== Metabolic enzyme changes on immortalization of human TIG-3 fibroblasts with hTERT and SV40 T antigens ==

Normal human TIG-3 diploid fibroblasts were compared with their TS derivative, immortalized by hTERT together with the SV40 large and small T antigens. Large T binds and inactivates p53 and RB, releasing E2F-driven cell-cycle genes, and small T inhibits PP2A. Levels of a targeted panel of metabolic enzymes were measured by MRM against heavy-labelled recombinant protein standards.

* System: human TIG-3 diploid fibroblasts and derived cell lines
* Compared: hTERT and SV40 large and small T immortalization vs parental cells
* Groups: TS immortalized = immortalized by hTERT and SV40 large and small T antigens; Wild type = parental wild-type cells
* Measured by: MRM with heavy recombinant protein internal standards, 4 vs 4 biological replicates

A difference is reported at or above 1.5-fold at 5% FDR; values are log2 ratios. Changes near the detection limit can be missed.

Of 18 proteins compared, 1 was higher and 1 lower in “TS immortalized” than in “Wild type”.

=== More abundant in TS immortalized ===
Symbol	Log2 ratio	Replicates agreeing	q
RRM1	+1.3	4/4	6e-05

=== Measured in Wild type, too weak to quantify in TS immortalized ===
Symbol	Replicates detected
HSD17B2	4/4

RRM1, the large subunit of ribonucleotide reductase that supplies deoxynucleotides for DNA synthesis, is an E2F target, so its rise fits the loss of RB control. The same shift is seen in the Myc- and Ras-transformed lines derived from the immortalized cells. HSD17B2, a steroid-inactivating dehydrogenase, was not detected in the immortalized cells.